== Arabidopsis thaliana IF3-1, Translation initiation factor IF3-1, mitochondrial ==

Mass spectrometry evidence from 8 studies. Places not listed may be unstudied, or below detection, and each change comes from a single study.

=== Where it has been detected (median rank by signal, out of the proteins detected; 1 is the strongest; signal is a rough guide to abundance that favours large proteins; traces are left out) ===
- cell suspension culture  no. 2200 of 4800 (1 study)
- seedling  no. 3200 of 6800 (1 study)
- root  no. 4400 of 7600 (3 studies, 1400 to 5600)

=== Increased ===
- ciaf1-1 mutant vs wild type Col-0 — leaves of mature rosette of Arabidopsis thaliana — 1.6× (n=2)

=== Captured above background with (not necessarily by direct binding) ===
- mtIF3-HA pull-down vs wild-type control pull-down — anti-HA pull-downs from mitochondria purified from Arabidopsis thaliana — 35× (n=2)
- mRACE pull-down of MTF-labelled mitochondria vs wild-type negative control, root cultures — mRACE affinity purifications from Arabidopsis thaliana root cultures — 2.8× (n=3)